Syne3 (Spectrin repeat containing, nuclear envelope family member 3), Rattus norvegicus

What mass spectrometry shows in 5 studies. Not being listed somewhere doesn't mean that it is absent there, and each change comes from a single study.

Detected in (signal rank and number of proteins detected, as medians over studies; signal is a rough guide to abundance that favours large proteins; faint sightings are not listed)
NR8383 cells [rank 2300 of 6000 (1 study)]
bone marrow mesenchymal stromal cells [rank 3200 of 7300 (1 study)]
glomerulus [rank 3100 of 6200 (1 study)]
kidney tubules [rank 3600 of 5900 (1 study)]

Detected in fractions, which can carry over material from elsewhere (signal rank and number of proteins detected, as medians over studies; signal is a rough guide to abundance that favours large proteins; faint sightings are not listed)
L6 myoblasts, membranes [rank 300 of 6200 (1 study)]

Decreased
3 days of differentiation vs undifferentiated myoblasts, in membrane-enriched fraction of rat L6 myoblast cell line differentiated into myotubes: 1.4× (n=3)
7-day myotubes vs undifferentiated myoblasts, in membrane-enriched fraction of rat L6 myoblast cell line differentiated into myotubes: 2.2× (n=3)

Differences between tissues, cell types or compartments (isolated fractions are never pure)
nucleus vs total lysate, in Rattus norvegicus INS-1E cells: 6.1× higher (n=3)